Os04g0636600, Os04g0636600 protein, Oryza sativa [A0A0P0WFK3]

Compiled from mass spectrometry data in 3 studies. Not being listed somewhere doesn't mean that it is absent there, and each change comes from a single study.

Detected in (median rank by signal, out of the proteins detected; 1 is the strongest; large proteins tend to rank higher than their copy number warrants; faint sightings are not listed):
- seedling  no. 1900 of 4200 (1 study)
- shoot  no. 2100 of 4300 (1 study)
- shoot (Oryza sativa with Rhizoctonia solani)  no. 2400 of 4300 (1 study)
- leaf  no. 5700 of 10000 (1 study)